Title: CATHL3 (Cathelicidin-3) in Bos taurus

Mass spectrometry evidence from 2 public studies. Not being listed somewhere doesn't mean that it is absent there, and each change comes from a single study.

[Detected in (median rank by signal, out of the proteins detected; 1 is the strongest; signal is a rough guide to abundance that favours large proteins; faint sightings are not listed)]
* milk somatic cells  #42 of 1500 (1 study)
* milk  #67 of 410 (1 study)
* milk (Bos mutus with Bos taurus)  #150 of 410 (1 study)